Title: TG 19:1_20:1_18:2

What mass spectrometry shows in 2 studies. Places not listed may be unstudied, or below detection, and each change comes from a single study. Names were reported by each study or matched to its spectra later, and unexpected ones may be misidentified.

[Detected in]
- adrenal gland (Mus musculus); 1 study
- brown adipose tissue (Mus musculus); 1 study
- ear skin (Mus musculus); 1 study
- white adipose tissue (Mus musculus); 1 study
- lung airways (Mus musculus); 1 study

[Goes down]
- house dust mite sensitization vs saline, filtered air [microdissected lung airways of adult male BALB/c mice]: 1.8× (n=8)